## Mus musculus Nfx1 – Transcriptional repressor NF-X1 [B1AY10]

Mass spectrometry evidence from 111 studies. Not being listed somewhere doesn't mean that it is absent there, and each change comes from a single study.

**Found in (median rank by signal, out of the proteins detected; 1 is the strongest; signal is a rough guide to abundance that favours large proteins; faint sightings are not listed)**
* activated CD4+ T cells  #980 of 4600 (2 studies, 680 to 1300)
* MH22a cells  #1800 of 6300 (1 study)
* E0771 cells  #2100 of 6000 (1 study)
* Th2 cells  #2500 of 7200 (2 studies, 1800 to 3200)
* lymph node T cells  #2600 of 7000 (1 study)
* bone marrow-derived macrophages  #3000 of 8000 (2 studies, 2700 to 3400)
* Th17 cells  #2700 of 6000 (1 study)
* ML-1 cells  #2900 of 7000 (1 study)
* Ba/F3 cells  #2700 of 5300 (2 studies, 2500 to 2800)
* pluripotent stem cells  #3100 of 7000 (1 study)
* MIN6 cells  #3500 of 8300 (1 study)
* striatum  #3700 of 8800 (1 study)
* B16-F10 cells  #3400 of 7400 (1 study)
* blood progenitor cells  #3700 of 8300 (1 study)
* MutuDC cells  #3300 of 6400 (1 study)
* CD8+ T cells  #3500 of 7100 (5 studies, 2300 to 4900)
* CGR8 cells  #3300 of 6000 (1 study)
* cortical neurons  #3500 of 6700 (2 studies, 3100 to 3800)
* lung  #3900 of 8200 (2 studies, 3100 to 4600)
* naive CD4+ T cells  #2800 of 4200 (2 studies, 2500 to 3000)
* liver  #3700 of 7200 (8 studies, middle half 3300 to 5000)
* cancer-associated fibroblasts  #3300 of 5500 (1 study)
* B cells  #3700 of 7100 (2 studies, 2900 to 4600)
* pancreas  #3900 of 7400 (2 studies, 3200 to 4600)
* N9 microglia  #3600 of 6300 (1 study)
* hepatoma cells  #4200 of 8600 (1 study)
* IMG microglial cells  #4000 of 7700 (2 studies, 3200 to 4800)
* anterior presomitic mesoderm  #4100 of 7800 (1 study)
* embryonic stem cells  #3500 of 5600 (15 studies, middle half 2800 to 3700)
* Paneth cells (Mus musculus with Salmonella enterica)  #3200 of 4600 (1 study)
* activated B cells  #4200 of 7800 (2 studies, 4000 to 4500)
* pancreatic islets  #4500 of 8500 (2 studies)
* posterior presomitic mesoderm  #4300 of 7800 (1 study)
* immortalized bone marrow-derived macrophages  #3500 of 5100 (1 study)
* podocytes  #4300 of 7400 (1 study)
* NIH-3T3 cells  #3800 of 5700 (1 study)
* B16 cells  #3800 of 5600 (1 study)
* kidney  #5300 of 11000 (1 study)
* embryonic fibroblasts  #4200 of 6500 (7 studies, 3400 to 5300)
* hippocampus  #4200 of 6300 (2 studies, 2700 to 5700)
* embryo head  #4500 of 7400 (1 study)
* somites  #4700 of 7800 (1 study)
* T cells  #4600 of 7400 (1 study)
* tenocytes  #4200 of 6200 (1 study)
* brain  #4700 of 7600 (5 studies, 4200 to 5200)
* BV-2 cells  #4900 of 8100 (1 study)
* fibroblasts  #4900 of 7900 (1 study)
* CD4+ T cells  #4700 of 7100 (3 studies, 2800 to 4800)
* intestinal epithelial cells  #4800 of 7300 (1 study)
* thalamus  #5300 of 8800 (1 study)
* Hepa 1-6 cells  #5200 of 7800 (1 study)
* glomeruli  #6000 of 9700 (1 study)
* cerebral cortex  #6000 of 8600 (1 study)

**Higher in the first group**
* primary B cells from mouse lymph nodes, activated in culture | LPS + IL-4 stimulation vs naive | 6.3x (n=3)
* primary B cells from mouse lymph nodes | activated vs naive | 4.6x (n=3)
* CD19+ B cells sorted from lymph nodes of adult C57BL/6 mice | LPS and IL-4 (24 h) vs naive | 2.8x (n=3)
* B cells purified from lymph nodes of adult C57BL/6 mice | anti-CD40 + IL-4 (40 h) vs naive | 3.3x (n=3)
* B cells purified from lymph nodes of adult C57BL/6 mice | anti-IgM (40 h) vs naive | 2.2x (n=3)
* B cells purified from lymph nodes of adult C57BL/6 mice | anti-IgM + anti-CD40 (40 h) vs naive | 3x (n=3)
* B cells purified from lymph nodes of adult C57BL/6 mice | anti-IgM + anti-CD40 + IL-4 (40 h) vs naive | 4.6x (n=3)
* B cells purified from lymph nodes of adult C57BL/6 mice | anti-IgM + IL-4 (40 h) vs naive | 4.6x (n=3)
* membrane fraction of bone marrow cells from INR leukemic mice co-cultured with bone marrow endothelial cells | Compound 27 Elovl1 inhibitor (7 days) vs vehicle | 1.7x (n=3)
* CD8+ T cells from wild-type mice | CD3/CD28 stimulation for 48 h vs not stimulated, Foxk1 knockout | 2.2x (n=4)
* mouse E14Tg2a embryonic stem cells | CHIR99021 only (PD0325901 withdrawn) for 1 day vs 2iL | 1.6x (n=3)
* quiescent primary lung fibroblasts from mice, grown to confluence in culture | 32 °C vs 37 °C, both in 350 mOsm/l medium | 1.7x (n=2)
* mouse MH22a hepatoma cells | tirapazamine-resistant subline (kept in 5 µM tirapazamine) vs parental line | 1.4x (n=3)
* neural stem cells differentiated in culture from mouse E14 embryonic stem cells | Mettl9 knockout vs wild type | quantified only in Mettl9 KO (n=3)
* oocytes isolated from mouse ovaries | postnatal day 5 vs day 2 | 1.9x (n=6)
* sorted blood reticulocytes of mice | Ube2h conditional knockout (Vav1-Cre) vs wild type | 1.4x (n=3)

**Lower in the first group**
* mouse Ba/F3 cells expressing FLT3-ITD with the insertion in the juxtamembrane domain | quizartinib (24 h) vs untreated | 2.2x (n=4)
* mouse Ba/F3 cells expressing FLT3-ITD with the insertion in the tyrosine kinase domain | quizartinib (24 h) vs untreated | 2.1x (n=4)
* CD8 T cells sorted from lymph nodes of P14 TCR-transgenic mice after in vitro peptide stimulation | PD184352 (2 uM) vs no inhibitor, both GP33-stimulated for 24 h | 1.7x (n=3)
* mouse embryonic fibroblasts with wild-type eIF2α (S/S) | 200 nM halofuginone (5 h) vs untreated, in eIF2α S/S cells | 1.4x (n=2)
* mouse embryonic fibroblasts with non-phosphorylatable eIF2α (S51A, A/A) | 200 nM halofuginone (5 h) vs untreated, in eIF2α A/A cells | 1.4x (n=2)
* mouse E14Tg2a embryonic stem cells | 2iL to serum/LIF for 1 day vs 2iL | 1.7x (n=3)
* mouse E14Tg2a embryonic stem cells | 2iL to serum/LIF for 7 days vs 2iL | 1.5x (n=3)
* quiescent primary lung fibroblasts from mice, grown to confluence in culture | 450 mOsm/l medium vs 350 mOsm/l control, both at 37 °C | 2.6x (n=2)
* murine T cells | IRE1 knockout vs wild type | 1.6x (n=3)

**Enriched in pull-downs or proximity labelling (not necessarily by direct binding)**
* RNA-bound peptides from brain cells of 12-week-old wild-type and R6/2 Huntington's disease model mice | UV cross-linked vs non-cross-linked, R6/2 model | quantified only in HD UV (n=5)
* anti-FLAG pull-downs from Eif4a2-knockout mouse embryonic stem cells | FLAG-Eif4a2 isoform 1 pull-down vs empty FLAG vector | quantified only in Eif4a2 iso1 (n=3)
* anti-FLAG pull-downs from Eif4a2-knockout mouse embryonic stem cells | FLAG-Eif4a2 PTC pull-down vs empty FLAG vector | quantified only in Eif4a2 PTC (n=3)
* anti-mAID pull-downs from nuclear extracts of mouse embryonic stem cells with endogenous BRD2-mAID-V5 | BRD2 (anti-mAID) pull-down vs IgG control | 15x (n=3)
* biotinylated proteins captured from hippocampal CA1 pyramidal neurons of mice | PSD95 intrabody-TurboID vs control TurboID, wild-type mice, 1 month | 2.8x (n=4)
* biotinylated proteins captured from hippocampal CA1 pyramidal neurons of mice | PSD95 intrabody-TurboID vs control TurboID, AppNL-G-F mice, 1 month | 3.2x (n=4)
* biotinylated proteins captured from hippocampal CA1 pyramidal neurons of mice | PSD95 intrabody-TurboID vs control TurboID, wild-type mice, 6 months | 2.8x (n=4)
* biotinylated proteins captured from hippocampal CA1 pyramidal neurons of mice | PSD95 intrabody-TurboID vs control TurboID, AppNL-G-F mice, 6 months | 2.8x (n=4); this study has 3 more such comparisons
* streptavidin pull-downs from biotin-labelled mouse IMCD3 cells | cilia-targeted BioID2 vs BioID2 alone, both wild type | 3.1x (n=6, technical repeats)

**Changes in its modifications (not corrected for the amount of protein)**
* S126 phosphorylation (B1AY10): Erk1-knockout, Erk2-null mouse embryonic stem cells expressing analogue-sensitive Erk2 Q103A and inducible cRAF-ErT2 | 4OHT induction of cRAF-ErT2 (2 h) vs non-induced, both with DMSO | 1.9x lower (n=3)
* S129 phosphorylation (B1AY10): mouse Ba/F3 pro-B cells expressing JAK2 V617F | Ybx1 shRNA knockdown vs non-targeting shRNA | quantified only in Ybx1 knockdown (n=4)
* S130 phosphorylation (B1AY10): mouse Ba/F3 pro-B cells expressing JAK2 V617F | Ybx1 shRNA knockdown vs non-targeting shRNA | 1.9x higher (n=4)
* S130 phosphorylation (B1AY10): mouse embryonic stem cells (E14TG2a) differentiated towards epiblast-like cells | 30 min of epiblast-like cell induction vs untreated | 3.9x lower (n=4)
* S130 phosphorylation (B1AY10): mouse embryonic stem cells (E14TG2a) differentiated towards epiblast-like cells | 1 h of epiblast-like cell induction vs untreated | 4x lower (n=4)
* S147 phosphorylation (B1AY10): mouse Ba/F3 pro-B cells expressing JAK2 | JAK2 V617F vs wild-type JAK2, both untreated | 6.9x higher (n=4)
* S147 phosphorylation (B1AY10): quiescent primary lung fibroblasts from mice, grown to confluence in culture | 32 °C vs 37 °C, both in 350 mOsm/l medium | 2.1x higher (n=2)
* S49 phosphorylation (B1AY10): mouse Ba/F3 pro-B cells expressing JAK2 | EPO vs untreated, wild-type JAK2 | 1.7x lower (n=4)
* S49 phosphorylation (B1AY10): mouse Ba/F3 pro-B cells expressing JAK2 | ruxolitinib and EPO vs EPO alone, wild-type JAK2 | 2.2x higher (n=4)
* S49 phosphorylation (B1AY10): mouse Ba/F3 cells expressing FLT3-ITD with the insertion in the juxtamembrane domain | quizartinib (24 h) vs untreated | 1.7x lower (n=4)
* S51 phosphorylation (B1AY10): mouse 3T3-L1 adipocytes differentiated in culture | chronic insulin vs untreated, both insulin-stimulated | 1.5x lower (n=4)
* S51 phosphorylation (B1AY10): quiescent primary lung fibroblasts from mice, grown to confluence in culture | 32 °C vs 37 °C, both in 350 mOsm/l medium | 1.4x higher (n=2)
* S51 phosphorylation (B1AY10): mouse NMuMG mammary epithelial cells stably expressing the indicated construct | full-length Fgfr2 overexpression vs GFP | quantified only in Fgfr2-FL (n=4)
* S81 phosphorylation (B1AY10): 3T3-L1 adipocytes differentiated in culture from fibroblasts | insulin stimulation vs no insulin, both untreated | 2.5x higher (n=4)
* S81 phosphorylation (B1AY10): mouse 3T3-L1 adipocytes differentiated in culture | insulin (100 nM, 10 min) vs no insulin, in control cells | 1.9x higher (n=6)
* S81 phosphorylation (B1AY10): mouse 3T3-L1 adipocytes differentiated in culture | insulin (100 nM, 10 min) vs no insulin, in dexamethasone-treated cells | 1.9x higher (n=4)
* S81 phosphorylation (B1AY10): mouse 3T3-L1 adipocytes differentiated in culture | insulin (100 nM, 10 min) vs no insulin, in MPQ-treated cells | 1.7x higher (n=4)
* S81 phosphorylation (B1AY10): mouse 3T3-L1 adipocytes differentiated in culture | chronic insulin vs untreated, both insulin-stimulated | 2.2x lower (n=4)
* S81 phosphorylation (B1AY10): mouse 3T3-L1 adipocytes differentiated in culture | antimycin A vs untreated, both insulin-stimulated | 1.6x lower (n=4)
* S81 phosphorylation (B1AY10): mouse Ba/F3 pro-B cells expressing JAK2 | ruxolitinib and EPO vs EPO alone, wild-type JAK2 | 1.5x lower (n=4)
* S81 phosphorylation (B1AY10): mouse Ba/F3 cells expressing FLT3-ITD with the insertion in the juxtamembrane domain | quizartinib (1.5 h) vs untreated | 2.3x lower (n=4)
* S81 phosphorylation (B1AY10): mouse Ba/F3 cells expressing FLT3-ITD with the insertion in the juxtamembrane domain | quizartinib (24 h) vs untreated | 2.5x lower (n=4)
* S81 phosphorylation (B1AY10): mouse Ba/F3 cells expressing FLT3-ITD with the insertion in the tyrosine kinase domain | quizartinib (24 h) vs untreated | 2.4x lower (n=4)
* S81 phosphorylation (B1AY10): quiescent primary lung fibroblasts from mice, grown to confluence in culture | 450 mOsm/l medium vs 350 mOsm/l control, both at 37 °C | 1.9x lower (n=2)
* S81 phosphorylation (B1AY10): mouse NIH3T3 cell clones stably expressing human Erk1 | day 3 vs day 1 after plating, Erk1 R84H | 2.2x lower (n=3)
* T128 phosphorylation (B1AY10): mouse Ba/F3 pro-B cells expressing JAK2 V617F | Ybx1 shRNA knockdown vs non-targeting shRNA | quantified only in Ybx1 knockdown (n=4)
* T128 phosphorylation (B1AY10): Erk1-knockout, Erk2-null mouse embryonic stem cells expressing analogue-sensitive Erk2 Q103A and inducible cRAF-ErT2 | 4OHT induction of cRAF-ErT2 (2 h) vs non-induced, both with DMSO | 1.5x lower (n=3)
* Y48 phosphorylation (B1AY10): mouse 3T3-L1 adipocytes differentiated in culture | dexamethasone vs untreated, both insulin-stimulated | 2.4x lower (n=4)
* Y48 phosphotyrosine (B1AY10): mouse NMuMG mammary epithelial cells stably expressing the indicated construct | Fgfr2 lacking exon 18 vs full-length Fgfr2 | 2.9x lower (n=3)